**Homocysteine sulfinic acid**

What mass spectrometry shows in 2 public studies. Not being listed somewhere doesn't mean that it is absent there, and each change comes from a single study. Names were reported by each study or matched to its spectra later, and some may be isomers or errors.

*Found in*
- choroid plexus (Mus musculus); 1 study
- cerebrospinal fluid (Mus musculus); 1 study

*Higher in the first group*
- frozen cerebrospinal fluid of CD-1 mice vs frozen cerebrospinal fluid of adult CD-1 mice; embryonic (E14.5) CSF vs adult female CSF, both frozen: 2.1x (n=4)
- frozen cerebrospinal fluid of CD-1 mice vs frozen cerebrospinal fluid of adult CD-1 mice; embryonic (E14.5) CSF vs adult male CSF, both frozen: 1.5x (n=4)